PST1 NAD(P)H quinone oxidoreductase PST1 in Candida albicans

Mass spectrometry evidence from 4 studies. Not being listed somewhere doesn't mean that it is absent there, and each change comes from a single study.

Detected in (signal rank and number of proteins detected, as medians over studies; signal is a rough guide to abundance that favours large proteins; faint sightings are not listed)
  cultured cells  no. 840 of 3600 (3 studies, 710 to 2200)
  bone marrow-derived macrophages (Mus musculus with Candida albicans)  no. 2200 of 9300 (1 study)

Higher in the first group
  gid5 deletion vs wild type [Candida albicans cells]: 3.1× (n=3)
  gid4 deletion vs wild type, 15 min copper stress [Candida albicans cells]: 1.7× (n=3)
  gid4 deletion vs wild type, 60 min copper stress [Candida albicans cells]: 2.6× (n=2)

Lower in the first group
  15 min copper stress vs before copper, wild type [Candida albicans cells]: 1.6× (n=3)
  60 min copper stress vs before copper, wild type [Candida albicans cells]: 1.8× (n=2)